**N-Benzylformamide**

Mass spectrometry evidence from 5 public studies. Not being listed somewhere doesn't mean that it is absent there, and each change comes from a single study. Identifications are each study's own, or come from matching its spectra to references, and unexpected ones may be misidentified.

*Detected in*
- blood serum (Mus musculus)	2 studies
- mother bulb (Corydalis yanhusuo)	1 study
- son bulb (Corydalis yanhusuo)	1 study
- fruit (Eriobotrya japonica)	1 study
- blood plasma (Homo sapiens)	1 study
- embryonic liver (Mus musculus)	1 study

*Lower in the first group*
- white-fleshed vs orange-fleshed cultivars — fruit flesh of loquat cultivars — 2.3x (n=7)